# MARCHF5, E3 ubiquitin-protein ligase MARCHF5 in Gallus gallus

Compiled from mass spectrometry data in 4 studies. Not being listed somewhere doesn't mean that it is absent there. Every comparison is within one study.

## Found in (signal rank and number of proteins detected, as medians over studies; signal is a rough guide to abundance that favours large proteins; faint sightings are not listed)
DT40 cells — rank 2800 of 5100 (2 studies, 2700 to 2900)
midbrain — rank 3200 of 5800 (1 study)
liver — rank 3500 of 5300 (1 study)